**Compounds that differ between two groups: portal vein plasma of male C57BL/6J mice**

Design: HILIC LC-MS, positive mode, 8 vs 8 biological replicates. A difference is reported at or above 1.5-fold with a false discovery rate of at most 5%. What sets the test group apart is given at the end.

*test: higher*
• SM with a 14:0 acyl chain  4.4×, 8/8 agree
• SM with a 18:2 acyl chain  4.3×, 8/8 agree
• SM with a 18:1 acyl chain  3.1×, 8/8 agree
• SM with a 18:0 acyl chain  2.4×, 8/8 agree
• LPC 20:4  2.1×, 8/8 agree
• SM 34:1;O2  1.9×, 8/8 agree
• LPC 18:0  1.7×, 8/8 agree
• 2-Aminobutyric acid  1.7×, 8/8 agree
• LPE 20:4  1.6×, 8/8 agree

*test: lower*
• Trigonelline  130×, 8/8 agree
• Methylguanidine  14×, 8/8 agree
• Imidazolepropionic acid  3.9×, 8/8 agree
• CAR 4:0  2.1×, 8/8 agree
• Hydroxyproline  1.9×, 8/8 agree
• N-Acetylglutamine  1.9×, 8/8 agree
• Thiamine  1.5×, 8/8 agree

The comparison: high-fat diet vs chow diet. Male C57BL/6J mice were fed standard chow or a 60%-fat purified diet from 7 to 18 weeks of age. Portal vein plasma, which carries nutrients and microbial products from the intestine to the liver, was profiled by hydrophilic-interaction LC-MS in positive mode.

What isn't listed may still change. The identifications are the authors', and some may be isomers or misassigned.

Sphingomyelins, arachidonoyl lysophospholipids and 2-aminobutyric acid increase on the high-fat diet. Trigonelline, a chow-derived plant alkaloid, and methylguanidine fall sharply, and the microbial metabolite imidazolepropionic acid also decreases.